Title: Os04g0527800, OSJNBa0038O10.22 protein in Oryza sativa

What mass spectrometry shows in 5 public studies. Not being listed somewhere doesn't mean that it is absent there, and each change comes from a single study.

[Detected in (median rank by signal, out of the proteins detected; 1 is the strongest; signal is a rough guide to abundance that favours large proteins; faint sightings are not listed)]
- seed — rank 1400 of 6000 (1 study)
- shoot — rank 1800 of 4300 (1 study)
- shoot (Oryza sativa with Rhizoctonia solani) — rank 1900 of 4300 (1 study)
- leaf — rank 4100 of 7700 (4 studies, 1800 to 5400)

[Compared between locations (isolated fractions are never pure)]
- Oryza sativa | seed vs leaf | 5.4-fold higher (n=3)